CE 24:3

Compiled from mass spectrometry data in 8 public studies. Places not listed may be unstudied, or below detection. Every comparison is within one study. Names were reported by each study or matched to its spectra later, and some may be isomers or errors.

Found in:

  liver (Mus musculus); 2 studies
  A375 cells (Homo sapiens); 1 study
  adrenal gland (Mus musculus); 1 study
  testis (Mus musculus); 1 study
  blood plasma (Mus musculus); 1 study
  mPDAC1 cells (Mus musculus); 1 study
  pancreatic cancer cells (Mus musculus); 1 study

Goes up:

  plasma of female mice with experimental autoimmune encephalomyelitis; lauric acid-rich diet vs normal chow, both with vehicle: 8.2-fold (n=9)
  blood plasma of Ldlr-/- mice fed a high-fat diet enriched in trans unsaturated fatty acids vs blood plasma of Ldlr-/- mice fed a high-fat diet enriched in cis unsaturated fatty acids; trans vs cis unsaturated high-fat diet: 3.9-fold (n=10)

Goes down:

  KrasG12D; Trp53-null mouse pancreatic ductal adenocarcinoma cells (mPDAC1) cultured in RPMI-1640; lipid-depleted vs lipid-replete serum, in RPMI: quantified only in RPMI lipid replete (n=3)
  KrasG12D; Trp53-null mouse pancreatic ductal adenocarcinoma cells (mPDAC1) cultured in TIFM; lipid-depleted vs lipid-replete serum, in TIFM: 4.1-fold (n=3)
  KrasG12D; Trp53-null mouse pancreatic ductal adenocarcinoma cells (mPDAC1) cultured in TIFM supplemented with 1.149 mM arginine; lipid-depleted vs lipid-replete serum, in TIFM + arginine: 1.9-fold (n=3)
  KrasG12D; Trp53-null mouse pancreatic ductal adenocarcinoma cells (mPDAC1) cultured in TIFM supplemented with 1.149 mM arginine vs KrasG12D; Trp53-null mouse pancreatic ductal adenocarcinoma cells (mPDAC1) cultured in TIFM; arginine supplementation (1.149 mM) vs none, in TIFM with lipid-replete serum: 1.8-fold (n=3)
  differentiated human subcutaneous adipocytes from cultured primary preadipocytes; GNB1 siRNA knockdown vs negative control siRNA: 1.8-fold (n=3)